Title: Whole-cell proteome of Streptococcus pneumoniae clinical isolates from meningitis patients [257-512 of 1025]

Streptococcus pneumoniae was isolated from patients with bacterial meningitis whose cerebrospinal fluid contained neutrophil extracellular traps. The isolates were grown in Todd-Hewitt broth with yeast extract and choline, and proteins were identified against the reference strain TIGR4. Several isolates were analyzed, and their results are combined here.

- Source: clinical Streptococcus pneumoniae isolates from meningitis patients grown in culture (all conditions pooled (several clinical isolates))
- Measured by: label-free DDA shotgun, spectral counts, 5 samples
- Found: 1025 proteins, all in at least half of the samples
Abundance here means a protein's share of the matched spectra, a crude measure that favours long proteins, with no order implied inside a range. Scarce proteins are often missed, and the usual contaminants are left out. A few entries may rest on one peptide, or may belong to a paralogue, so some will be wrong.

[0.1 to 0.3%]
- accA, Acetyl-coenzyme A carboxylase carboxyl transferase subunit alpha
- araT, Aminotransferase
- aroA, 3-phosphoshikimate 1-carboxyvinyltransferase
- atpF, ATP synthase subunit b
- bta, Bacterocin transport accessory protein
- cshB, DEAD-box ATP-dependent RNA helicase CshB
- def, Peptide deformylase
- efp, Elongation factor P
- era, GTPase Era
- fhs, Formate--tetrahydrofolate ligase
- fmt, Methionyl-tRNA formyltransferase
- frr, Ribosome-recycling factor
- ftsE, Cell division ATP-binding protein FtsE
- glyQ, Glycine--tRNA ligase alpha subunit
- hisS, Histidine--tRNA ligase
- iga, Immunoglobulin A1 protease
- lemA, LemA protein
- lytA, Autolysin
- msrAB1, Peptide methionine sulfoxide reductase MsrA/MsrB 1
- murA1, UDP-N-acetylglucosamine 1-carboxyvinyltransferase 1
- murA2, UDP-N-acetylglucosamine 1-carboxyvinyltransferase 2
- parE, DNA topoisomerase 4 subunit B
- pbpX, Penicillin-binding protein 2x
- prfB, Peptide chain release factor 2
- pta, Phosphate acetyltransferase
- pyrH, Uridylate kinase
- rplN, Large ribosomal subunit protein uL14
- rplO, Large ribosomal subunit protein uL15
- rplR, Large ribosomal subunit protein uL18
- rpmD, Large ribosomal subunit protein uL30
- rpsO, Small ribosomal subunit protein uS15
- sigA, RNA polymerase sigma factor SigA
- spuA, Pullulanase A
- SP_0187, Peptidase M24 family protein
- SP_0368, Endo-alpha-N-acetylgalactosaminidase
- SP_0415, Enoyl-CoA hydratase/isomerase family protein
- SP_0822, Uncharacterized protein
- SP_0867, ABC transporter, ATP-binding protein
- SP_0871, FeS assembly protein SufB
- SP_0919, Saccharopine dehydrogenase
- SP_1372, UPF0342 protein SP_1372
- SP_1994, alanine transaminase
- SP_2102, Uncharacterized protein
- trxB, Thioredoxin reductase

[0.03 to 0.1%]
- aatB, Amino acid ABC transporter, amino acid-binding protein
- acpP, Acyl carrier protein
- adcA, Zinc-binding lipoprotein AdcA
- aliB, Oligopeptide-binding protein AliB
- apt, Adenine phosphoribosyltransferase
- arcA, Arginine deiminase
- arcB, Ornithine carbamoyltransferase, catabolic
- aroB, 3-dehydroquinate synthase
- aroC, Chorismate synthase
- asd, Aspartate-semialdehyde dehydrogenase
- aspC, Aminotransferase
- atpG, ATP synthase gamma chain
- atpH, ATP synthase subunit delta
- carA, Carbamoyl phosphate synthase small chain
- cbf1, Cmp-binding-factor 1
- ccs50, Competence-induced protein Ccs50
- ciaR, Transcriptional regulatory protein CiaR
- cmk, Cytidylate kinase
- dacA, serine-type D-Ala-D-Ala carboxypeptidase
- dapH, 2,3,4,5-tetrahydropyridine-2,6-dicarboxylate N-acetyltransferase
- deoC, Deoxyribose-phosphate aldolase
- deoD, Purine nucleoside phosphorylase DeoD-type
- dltA, D-alanine--D-alanyl carrier protein ligase
- dltD, Protein DltD
- dnaX, DNA-directed DNA polymerase
- engB, Probable GTP-binding protein EngB
- exoA, Exodeoxyribonuclease
- exp5, PTS system glucose-specific EIICBA component
- exp7, Probable cation-transporting ATPase exp7
- fabH, Beta-ketoacyl-[acyl-carrier-protein] synthase III
- fibA, Beta-lactam resistance factor
- fld, Flavodoxin
- folE, GTP cyclohydrolase 1
- ftsX, Cell division protein FtsX
- ftsY, Signal recognition particle receptor FtsY
- galK, Galactokinase
- gatC, Glutamyl-tRNA(Gln) amidotransferase subunit C
- gki, Glucokinase
- glgC, Glucose-1-phosphate adenylyltransferase
- glgD, Glycogen biosynthesis protein GlgD
- gmk, Guanylate kinase
- gor, Glutathione reductase
- gpsB, Cell cycle protein GpsB
- grpE, Protein GrpE
- gtfA, Sucrose phosphorylase
- hexB, DNA mismatch repair protein HexB
- hprK, HPr kinase/phosphorylase
- hslO, 33 kDa chaperonin
- ilvC, Ketol-acid reductoisomerase (NADP(+))
- ilvE, Branched-chain-amino-acid aminotransferase
- infC, Translation initiation factor IF-3
- lacA, Galactose-6-phosphate isomerase subunit LacA
- lacB, Galactose-6-phosphate isomerase subunit LacB
- lacR-2, Lactose phosphotransferase system repressor
- licC, LicC protein
- lmb, Adhesion lipoprotein
- luxS, S-ribosylhomocysteine lyase
- lysA, Diaminopimelate decarboxylase
- lytC, Lysozyme
- malQ, 4-alpha-glucanotransferase
- manA, Mannose-6-phosphate isomerase
- manM, PTS system, mannose-specific IIC component
- mapZ, Mid-cell-anchored protein Z
- mecA, Adapter protein MecA
- metN, Methionine import ATP-binding protein MetN
- mnmE, tRNA modification GTPase MnmE
- mreC, Cell shape-determining protein MreC
- murC, UDP-N-acetylmuramate--L-alanine ligase
- murF, UDP-N-acetylmuramoyl-tripeptide--D-alanyl-D-alanine ligase
- murT, Lipid II isoglutaminyl synthase (glutamine-hydrolyzing) subunit MurT
- mutS2, Endonuclease MutS2
- mvaS, Hydroxymethylglutaryl-CoA synthase
- nadD, Probable nicotinate-nucleotide adenylyltransferase
- nadE, NH(3)-dependent NAD(+) synthetase
- nagB, Glucosamine-6-phosphate deaminase
- ndk, Nucleoside diphosphate kinase
- parC, DNA topoisomerase 4 subunit A
- pavA, Rqc2 homolog RqcH
- pbp2A, Penicillin-binding protein 2a
- pcp1, Pyrrolidone-carboxylate peptidase 1
- pdxS, Pyridoxal 5'-phosphate synthase subunit PdxS
- penA, Penicillin-binding protein 2B
- pheS, Phenylalanine--tRNA ligase alpha subunit
- plsX, Phosphate acyltransferase
- polC, DNA polymerase III PolC-type
- proWX, Choline transporter
- psaB, Manganese ABC transporter, ATP-binding protein
- pstB1, Phosphate import ATP-binding protein PstB 1
- pstB2, Phosphate import ATP-binding protein PstB 2
- pstS1, Phosphate-binding protein PstS 1
- pth, Peptidyl-tRNA hydrolase
- purR, Probable purine biosynthesis transcriptional regulator PurR
- pyrB, Aspartate carbamoyltransferase catalytic subunit
- pyrE, Orotate phosphoribosyltransferase
- pyrR, Bifunctional protein PyrR
- rbfA, Ribosome-binding factor A
- relA, GTP diphosphokinase
- rex, Redox-sensing transcriptional repressor Rex
- rluD, Pseudouridine synthase
- rnr, Ribonuclease R
- rnz, Ribonuclease Z
- rpmC, Large ribosomal subunit protein uL29
- rpmE2, Large ribosomal subunit protein bL31B
- rpoY, DNA-directed RNA polymerase subunit epsilon
- rpoZ, DNA-directed RNA polymerase subunit omega
- rpsI, Small ribosomal subunit protein uS9
- rpsJ, Small ribosomal subunit protein uS10
- rpsP, Small ribosomal subunit protein bS16
- rpsR, Small ribosomal subunit protein bS18
- rpsU, Small ribosomal subunit protein bS21
- rsmA, Ribosomal RNA small subunit methyltransferase A
- rsmH, Ribosomal RNA small subunit methyltransferase H
- sepF, Cell division protein SepF
- smc, Chromosome partition protein Smc
- SP_0033, CoA-binding domain-containing protein
- SP_0058, Transcriptional regulator, GntR family
- SP_0079, Potassium uptake protein, Trk family
- SP_0097, Conserved domain protein
- SP_0149, Lipoprotein
- SP_0158, Putative NrdI-like protein
- SP_0185, Magnesium transporter, CorA family
- SP_0192, UPF0297 protein SP_0192
- SP_0239, UPF0210 protein SP_0239
- SP_0263, Putative zinc metalloprotease SP_0263
- SP_0267, Oxidoreductase
- SP_0338, ATP-dependent Clp protease, ATP-binding subunit
- SP_0373, THUMP domain-containing protein
- SP_0409, Carboxymuconolactone decarboxylase-like domain-containing protein
- SP_0416, Transcriptional regulator, MarR family
- SP_0434, General stress protein, Gls24 family
- SP_0442, Alkaline shock protein
- SP_0451, Uncharacterized protein
- SP_0452, Amino acid ABC transporter, ATP-binding protein
- SP_0453, Amino acid ABC transporter, amino acid-binding protein/permease protein
- SP_0480, Trk system potassium uptake protein TrkA
- SP_0521, HIT family protein
- SP_0549, Aminoglycoside phosphotransferase domain-containing protein
- SP_0622, Nitroreductase family protein
- SP_0627, Peptidase, M42 (Glutamyl aminopeptidase) family
- SP_0629, D-alanyl-D-alanine carboxypeptidase-like core domain-containing protein
- SP_0678, Rhodanese domain-containing protein
- SP_0742, DegV domain-containing protein SP_0742
- SP_0771, Peptidyl-prolyl cis-trans isomerase
- SP_0780, Ribonucleoside-diphosphate reductase, alpha subunit, truncation
- SP_0785, Uncharacterized protein
- SP_0801, Peptidase, U32 family
- SP_0804, 4-methyl-5(B-hydroxyethyl)-thiazole monophosphate biosynthesis protein
- SP_0816, Uncharacterized protein
- SP_0831, Purine nucleoside phosphorylase
- SP_0861, Branched-chain amino acid aminotransferase
- SP_0868, FeS assembly protein SufD
- SP_0886, site-specific DNA-methyltransferase (adenine-specific)
- SP_0992, Regulator of chromosome segregation-like C-terminal domain-containing protein
- SP_1027, Extracellular protein
- SP_1035, Iron-compound ABC transporter, ATP-binding protein
- SP_1069, ABC transporter substrate-binding protein
- SP_1076, Glycosyl transferase, group 1
- SP_1083, CBS domain-containing protein
- SP_1102, Nucleoid-associated protein SP_1102
- SP_1112, DegV domain-containing protein SP_1112
- SP_1114, ABC transporter, ATP-binding protein
- SP_1155, Ribosome biogenesis GTPase A
- SP_1160, lipoate--protein ligase
- SP_1161, Dihydrolipoyl dehydrogenase
- SP_1242, Amino acid ABC transporter, ATP-binding protein
- SP_1394, Amino acid ABC transporter, amino acid-binding protein
- SP_1407, Hydrolase, haloacid dehalogenase-like family
- SP_1457, RNA methyltransferase, TrmH family, group 3
- SP_1472, Oxidoreductase
- SP_1506, 3-carboxymuconate cyclase
- SP_1536, Methyltransferase small domain-containing protein
- SP_1548, Cell shape-determining protein
- SP_1551, P-type Ca(2+) transporter
- SP_1553, ABC transporter, ATP-binding protein
- SP_1583, Isochorismatase family protein
- SP_1676, N-acetylneuraminate lyase
- SP_1701, Phospho-2-dehydro-3-deoxyheptonate aldolase
- SP_1715, ABC transporter, ATP-binding protein
- SP_1749, GTP-binding protein
- SP_1775, Conserved domain protein
- SP_1805, UPF0337 protein SP_1805
- SP_1872, Iron-compound ABC transporter, iron-compound-binding protein
- SP_1880, dITP/XTP pyrophosphatase
- SP_1883, Alpha,alpha-phosphotrehalase
- SP_1884, PTS system sucrose-specific EIIBCA component
- SP_1910, tRNA-binding domain-containing protein
- SP_1924, Uncharacterized protein
- SP_1925, Uncharacterized protein
- SP_1926, DUF4231 domain-containing protein
- SP_1942, Transcriptional regulator
- SP_1967, endopeptidase La
- SP_1996, Universal stress protein
- SP_1997, Cof family protein
- SP_2028, protein-tyrosine-phosphatase
- SP_2075, ABC transporter, ATP-binding/permease protein
- SP_2096, N-acetyldiaminopimelate deacetylase
- SP_2101, Cd(2+)-exporting ATPase
- SP_2132, Band 7 domain-containing protein
- SP_2189, tRNA-dihydrouridine synthase
- SP_2197, ABC transporter, substrate-binding protein
- ssb, Single-stranded DNA-binding protein
- tarI, Ribitol-5-phosphate cytidylyltransferase
- tgt, Queuine tRNA-ribosyltransferase
- thiI, Probable tRNA sulfurtransferase
- tpx, Thiol peroxidase
- trmFO, Methylenetetrahydrofolate--tRNA-(uracil-5-)-methyltransferase TrmFO
- trpS, Tryptophan--tRNA ligase
- uppS, Isoprenyl transferase
- uvrA, UvrABC system protein A
- uvrB, UvrABC system protein B
- vex2, ABC transporter, ATP-binding protein Vexp2
- vex3, Transmembrane protein Vexp3